# SM 43:1;O2

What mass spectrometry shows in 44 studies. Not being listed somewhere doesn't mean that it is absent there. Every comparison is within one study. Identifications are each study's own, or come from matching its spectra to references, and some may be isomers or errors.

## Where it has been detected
blood plasma (Homo sapiens) [9 studies]
blood plasma (Mus musculus) [3 studies]
blood plasma (Rattus norvegicus) [3 studies]
heart (Mus musculus) [2 studies]
ear skin (Mus musculus) [2 studies]
kidney (Mus musculus) [2 studies]
liver (Mus musculus) [2 studies]
blood plasma (Bos taurus) [1 study]
follicular fluid (Bos taurus) [1 study]
duodenum (Canis lupus familiaris) [1 study]
ileum (Canis lupus familiaris) [1 study]
colon (Canis lupus familiaris) [1 study]
rectum (Canis lupus familiaris) [1 study]
blood plasma (Canis lupus familiaris) [1 study]
skeletal muscle (Danio rerio) [1 study]
urine (Homo sapiens) [1 study]
subcutaneous adipose tissue (Homo sapiens) [1 study]
visceral adipose tissue (Homo sapiens) [1 study]
liver (Homo sapiens) [1 study]
22Rv1 cells (Homo sapiens) [1 study]
adipose stem cells (Homo sapiens) [1 study]
superior frontal white matter (Homo sapiens) [1 study]
superior parietal grey matter (Homo sapiens) [1 study]
superior parietal white matter (Homo sapiens) [1 study]
blood serum (Homo sapiens) [1 study]
aortic valve (Homo sapiens) [1 study]
U2OS cells (Homo sapiens) [1 study]
MIA PaCa-2 cells (Homo sapiens) [1 study]
frontal cortex (Homo sapiens) [1 study]
blood (Homo sapiens) [1 study]
HT-1080 cells (Homo sapiens) [1 study]
adrenal gland (Mus musculus) [1 study]
brown adipose tissue (Mus musculus) [1 study]
small intestine (Mus musculus) [1 study]
white adipose tissue (Mus musculus) [1 study]
basal ganglia (Mus musculus) [1 study]
cerebellum (Mus musculus) [1 study]
hippocampus (Mus musculus) [1 study]
hypothalamus (Mus musculus) [1 study]
medulla (Mus musculus) [1 study]
midbrain (Mus musculus) [1 study]
pons (Mus musculus) [1 study]
thalamus (Mus musculus) [1 study]
lung airways (Mus musculus) [1 study]
heart ventricle (Mus musculus) [1 study]
liver tumor (Mus musculus) [1 study]
mPDAC1 cells (Mus musculus) [1 study]
pancreatic cancer cells (Mus musculus) [1 study]
bone marrow-derived macrophages (Mus musculus) [1 study]
blood serum (Rattus norvegicus) [1 study]
hippocampus (Rattus norvegicus) [1 study]
gastrocnemius muscle (Rattus norvegicus) [1 study]
heart (Rattus norvegicus) [1 study]
kidney (Rattus norvegicus) [1 study]
lung (Rattus norvegicus) [1 study]
liver (Rattus norvegicus) [1 study]
brown adipose tissue (Rattus norvegicus) [1 study]

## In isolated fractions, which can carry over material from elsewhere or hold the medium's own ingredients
skeletal muscle, mitochondria (Homo sapiens) [1 study]
frontal cortex, extracellular vesicles (Homo sapiens) [1 study]
kidney cortex, mitochondria (Rattus norvegicus) [1 study]

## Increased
tricuspid aortic valve tissue from female patients with fibro-calcific aortic valve disease; fibrotic vs mildly diseased section: 2.6× (n=6)
tricuspid aortic valve tissue from female patients with fibro-calcific aortic valve disease; calcific vs mildly diseased section: 2.9× (n=6)
tricuspid aortic valve tissue from male patients with fibro-calcific aortic valve disease; calcific vs mildly diseased section: 1.6× (n=8)

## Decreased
ear skin of mice at 8 weeks of age; Spade vs wild type at 8 weeks: 1.5× (n=4)
ear skin of mice at 10 weeks of age; Spade vs wild type at 10 weeks: 1.9× (n=3)
mouse pancreatic ductal adenocarcinoma mPDAC1 cells cultured in tumor interstitial fluid medium (TIFM); alpha-eleostearic acid (50 uM, 24 h) vs vehicle, in TIFM: 1.5× (n=3)